**Oryza sativa Aspartate aminotransferase (Os01g0871300) [Q5N9Z8]**

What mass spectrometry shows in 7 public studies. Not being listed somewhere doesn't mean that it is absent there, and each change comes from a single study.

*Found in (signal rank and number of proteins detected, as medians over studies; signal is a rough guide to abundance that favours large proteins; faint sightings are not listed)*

  seed	no. 340 of 6000 (1 study)
  seedling	no. 740 of 4200 (1 study)
  shoot	no. 790 of 4300 (1 study)
  shoot (Oryza sativa with Rhizoctonia solani)	no. 850 of 4300 (1 study)
  leaf	no. 1100 of 7700 (4 studies, 450 to 1500)

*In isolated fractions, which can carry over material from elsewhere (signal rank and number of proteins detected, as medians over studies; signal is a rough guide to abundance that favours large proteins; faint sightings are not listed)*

  mature grain, starch granules	no. 360 of 1200 (1 study)

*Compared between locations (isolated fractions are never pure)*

  Oryza sativa | seed vs leaf | 1.8-fold higher (n=3)